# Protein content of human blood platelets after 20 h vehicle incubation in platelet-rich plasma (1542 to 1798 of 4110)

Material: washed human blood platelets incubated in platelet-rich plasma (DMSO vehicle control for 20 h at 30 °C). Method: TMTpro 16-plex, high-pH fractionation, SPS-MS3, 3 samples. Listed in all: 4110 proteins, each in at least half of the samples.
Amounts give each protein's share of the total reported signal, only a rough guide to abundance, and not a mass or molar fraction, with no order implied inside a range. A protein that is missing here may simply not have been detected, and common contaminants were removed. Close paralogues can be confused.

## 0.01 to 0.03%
  3-hydroxyisobutyryl-CoA hydrolase, mitochondrial (A0A140VJL0)
  Proteasome subunit alpha type (A0A140VK44)
  PRRC2A (A0A1U9X9A5)
  Non-specific serine/threonine protein kinase (A0A384MR07)
  cDNA FLJ75284, highly similar to Homo sapiens RAB guanine nucleotide exchange factor (GEF) 1 (RABGEF1), mRNA (A8K3R3)
  Rab proteins geranylgeranyltransferase component A (A8K545)
  cDNA FLJ76913, highly similar to Homo sapiens F-box protein 7 (FBXO7), mRNA (A8K7F7)
  2'-5' oligoadenylate synthase (A8KA84)
  ABHD11 [Q8NFV4]
  ABRACL [Q9P1F3]
  ACAT1 [A0A5F9ZHJ7]
  ACBD3 [A0A024R3P9]
  ADSL [A0A7P0T9A7]
  AGFG1 [A0A0S2Z462]
  AGPAT3 [Q9NRZ7]
  AKAP13 [A0A2X0SF55]
  ALDH18A1 [P54886]
  AMBP [P02760]
  APAF1 [O14727]
  APMAP [Q9HDC9]
  APOOL [Q6UXV4]
  APPL1 [Q9UKG1]
  ARF5 [A4D0Z3]
  ARMC1 [Q9NVT9]
  ARMH3 [Q5T2E6]
  ASCC2 [Q9H1I8]
  ATP13A1 [A0A024R7P3]
  ATP5J [Q6IB54]
  ATP5MJ [P56378]
  Corrinoid adenosyltransferase (B2R6J3)
  cDNA, FLJ93141, highly similar to Homo sapiens coagulation factor XIII, A1 polypeptide (F13A1), mRNA (B2R6V9)
  cDNA, FLJ94852, highly similar to Homo sapiens eukaryotic translation initiation factor 2C, 1 (EIF2C1), mRNA (B2RAD8)
  Ubiquitin carboxyl-terminal hydrolase (B2RB07)
  Protein arginine N-methyltransferase 5 (B2RDD7)
  cDNA, FLJ96656, highly similar to Homo sapiens SPFH domain family, member 1 (SPFH1), mRNA (B2RDK6)
  cDNA FLJ32552 fis, clone SPLEN1000089, highly similar to Regulator of G-protein signaling 18 (B3KQ04)
  PRA1 family protein (B3KQB4)
  BH3-interacting domain death agonist (B3KT21)
  RING-type E3 ubiquitin transferase (B3KX82)
  4'-phosphopantetheine phosphatase (B4DHW9)
  Galectin-3-binding protein (B4DVE1)
  cDNA FLJ52786, highly similar to Caspase-7 (B4DWA2)
  cDNA FLJ54220, highly similar to Long-chain-fatty-acid--CoA ligase 1 (B4E0R0)
  cDNA FLJ60397, highly similar to Lysosomal protective protein (B4E324)
  cDNA FLJ51936, highly similar to Nef-associated factor 1 (B7Z5B0)
  BCL2L13 [Q9BXK5]
  BLOC1S2 [J3QRU7]
  C11orf54 [A0A024R396]
  C11orf68 [Q9H3H3]
  C2CD5 [Q86YS7]
  C7orf24 [A0A090N7V5]
  CACYBP [Q9HB71]
  CD40LG [P29965]
  CD47 [Q08722]
  CDC42BPA [Q5VT25]
  CELF2 [E9PC62]
  CHKB [Q9Y259]
  CHMP5 [Q9NZZ3]
  CHORDC1 [A0A024R394]
  CIAPIN1 [Q6FI81]
  CLASP2 [A0A804HJG7]
  CLIC6 [Q96NY7]
  CMBL [Q96DG6]
  CNP [A0A024R1T5]
  COASY [Q13057]
  COG2 [B1ALW7]
  COMMD5 [Q9GZQ3]
  COMMD6 [Q7Z4G1]
  COX2 [G9LKX8]
  COX7A2L [O14548]
  CPNE1 [B0QZ18]
  CPOX [P36551]
  CRELD1 [A0A669KAV0]
  CRLF3 [Q8IUI8]
  CTNNA1 [A0A384MDY0]
  CTNND1 [C9JZR2]
  CUTA [O60888]
  CYBC1 [Q9BQA9]
  CYFIP2 [E7EVJ5]
  DCTD [P32321]
  DNAJB2 [P25686]
  DNAJC9 [Q8WXX5]
  DNCL1 [Q6FGH9]
  DOCK7 [Q96N67]
  DPM1 [H0Y368]
  DPP7 [Q9UHL4]
  DPP9 [Q86TI2]
  DTX3L [Q8TDB6]
  DUSP3 [P51452]
  DYRK1A [A0A2R8Y6L5]
  EEF1E1 [O43324]
  EEFSEC [P57772]
  EIF1AY [O14602]
  EIF2B2 [Q9BPX4]
  EIF3CL [B5ME19]
  EIF3G [O75821]
  EIF3S1 [A0A024R5S5]
  ELMOD2 [Q8IZ81]
  ELOB [Q15370]
  EMD [P50402]
  EPB41L3 [A0A0A0MRA8]
  ERLIN2 [O94905]
  ERMP1 [Q7Z2K6]
  ETFDH [Q547S8]
  FAM107B [Q9H098]
  FAT2 [Q9NYQ8]
  FBXL20 [Q96IG2]
  FERMT2 [Q96AC1]
  FGFR1OP2 [Q9NVK5]
  FHL2 [Q14192]
  FIS1 [Q9Y3D6]
  FN3KRP [A0A140VK84]
  FUT8 [Q9BYC5]
  GALNT1 [A0A024RC48]
  GBA [A0A0G2JLB3]
  GBP4 [D3DT27]
  GEMIN5 [B7ZLC9]
  GIPC3 [A0A2R8Y651]
  GMPS [P49915]
  GNAS [A0A0S2Z3H8]
  GNPDA2 [Q8TDQ7]
  GNPNAT1 [Q96EK6]
  GRINL1A [L0R6H6]
  GSTZ1 [G3V5T0]
  HABP2 [Q14520]
  HACD4 [Q5VWC8]
  hCG_23341 [B4DW13]
  HDAC6 [A0A024QZ26]
  HEL-S-276 [A0A0K0K1K4]
  HEL-S-297 [Q86Z22]
  HEL-S-308 [V9HWC8]
  HPX [P02790]
  IARS1 [A0A804HL54]
  IGBP1 [P78318]
  ITIH2 [P19823]
  ITIH3 [A0A087WW43]
  JAK1 [P23458]
  L2HGDH [Q9H9P8]
  LACTB2 [Q53H82]
  LGMN [Q6I9U9]
  LOXL3 [P58215]
  LRMP [A0A024RAY9]
  LYPLA1 [E5RGR0]
  LYPLA2 [A0A140VJC9]
  MAN2A2 [P49641]
  MAP1B [A0A024RAM4]
  MAP2K4 [P45985]
  MARK3 [J3KNR0]
  MCTS1 [Q9ULC4]
  MIA2 [G3V599]
  MLX [Q9UH92]
  MON2 [B7ZM73]
  MOSPD2 [Q8NHP6]
  MSRA [Q9UJ68]
  MYO1C [F5H6E2]
  NADSYN1 [Q6IA69]
  NAE1 [Q13564]
  NANS [Q9NR45]
  NCK1 [P16333]
  NDUFA2 [O43678]
  NDUFV1 [G3V0I5]
  NIPSNAP2 [O75323]
  NMNAT3 [Q96T66]
  NMT1 [A0A7I2V539]
  NUDT2 [P50583]
  NUTF2 [A0A024R6Y2]
  ORM2 [P19652]
  OTULIN [Q96BN8]
  OXA1L [Q15070]
  P2RX1 [P51575]
  PAAF1 [Q9BRP4]
  PAIP1 [Q9H074]
  PAPSS2 [Q5TB52]
  PARVG [A0A024R4U4]
  PCTP [Q549N3]
  PDPK1 [O15530]
  PGRMC1 [Q6IB11]
  PHKA2 [P46019]
  PIN1 [Q13526]
  PIP4K2B [P78356]
  PLEKHO1 [Q53GL0]
  PMPCA [Q10713]
  PNPT1 [Q8TCS8]
  PPCS [Q9HAB8]
  PPM1L [Q5SGD2]
  PPP1R7 [A0A140VK83]
  PPP2R5D [Q14738]
  PRDX4 [Q13162]
  PRKACA [A0A024R7J0]
  PRXL2B [A0A2P0CTB1]
  PSD3 [E5RJ29]
  PSMD4 [Q5VWC4]
  PTER [Q96BW5]
  PTGR1 [Q14914]
  PTK7 [Q13308]
  PTPN18 [Q99952]
  Alpha-mannosidase (Q59E90)
  Complex I-9kD (Q96DP0)
  QNG1 [Q5T6V5]
  RAB1A [Q5U0I6]
  RAB3A [P20336]
  RABEP2 [Q9H5N1]
  RABL6 [Q3YEC7]
  RAC2 [A0A024R1P2]
  RANBP1 [A0A140VK94]
  RAP1A [P62834]
  RIC8A [Q9NPQ8]
  RP2 [O75695]
  S100A9 [P06702]
  SCLT1 [Q96NL6]
  SCRN3 [Q0VDG5]
  SEC24A [O95486]
  SGTA [A0A7I2V2U2]
  SLC25A46 [Q96AG3]
  SLC44A2 [A0A088QF11]
  SLC8A3 [A7E249]
  SNAP29 [O95721]
  SNTB2 [Q13425]
  SNX30 [Q5VWJ9]
  SPRYD4 [Q8WW59]
  SPTA1 [P02549]
  SPTLC1 [A0A024R277]
  ST3GAL6 [Q9Y274]
  STAT6 [A0A1W2PNW1]
  STK26 [Q8NBY1]
  STX18 [Q9P2W9]
  TACC3 [Q9Y6A5]
  TBCA [Q6FGD7]
  TBCE [Q15813]
  TIMM44 [O43615]
  TMED5 [Q9Y3A6]
  TOR1AIP2 [Q8NFQ8]
  TPD52L2 [O43399]
  TRAPPC3 [O43617]
  TRAPPC4 [Q9Y296]
  TRAPPC6B [B0AZV9]
  TRIP11 [Q15643]
  TSPAN14 [Q8NG11]
  TSPAN31 [B4DFJ7]
  TTR [A0A087WT59]
  TTYH3 [Q9C0H2]
  TXNDC12 [O95881]
  UBADC1 [A0A024R8I2]
  UBR2 [Q8IWV8]
  UBXN1 [Q04323]
  UBXN6 [Q9BZV1]
  UMPS [A8K5J1]
  VAT1 [A0A024R1Z6]
  VPS16 [Q9H269]
  VPS33A [Q96AX1]
  VPS36 [Q86VN1]
  VPS37A [Q8NEZ2]
  VPS8 [Q8N3P4]
  WASF1 [Q92558]
  WASF2 [Q9Y6W5]
  WBP2 [A0A024R8L1]
  XRN1 [Q8IZH2]